Title: LOC_Os11g10870, Dirigent protein, Oryza sativa

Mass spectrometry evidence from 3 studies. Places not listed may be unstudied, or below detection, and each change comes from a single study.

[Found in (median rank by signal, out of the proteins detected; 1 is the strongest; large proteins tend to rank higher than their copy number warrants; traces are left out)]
- leaf: rank 1700 of 4500 (2 studies, 520 to 2900)
- leaf (Oryza sativa with Magnaporthe oryzae): rank 1200 of 2300 (1 study)
- shoot (Oryza sativa with Rhizoctonia solani): rank 2500 of 4300 (1 study)
- shoot: rank 2600 of 4300 (1 study)